Title: Signal transducer and activator of transcription (5572256), Aedes aegypti [A0A6I8U196]

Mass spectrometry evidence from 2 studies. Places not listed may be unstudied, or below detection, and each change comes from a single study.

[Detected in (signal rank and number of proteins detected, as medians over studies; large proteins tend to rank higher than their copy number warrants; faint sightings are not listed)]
* testis (Aedes aegypti with Wolbachia pipientis) — rank 800 of 2400 (1 study)
* Aag-2 cells (Aedes aegypti with Chikungunya virus) — rank 870 of 1300 (1 study)

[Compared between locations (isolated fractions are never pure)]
* Aedes aegypti; early embryo vs testis: quantified only in testis (n=3)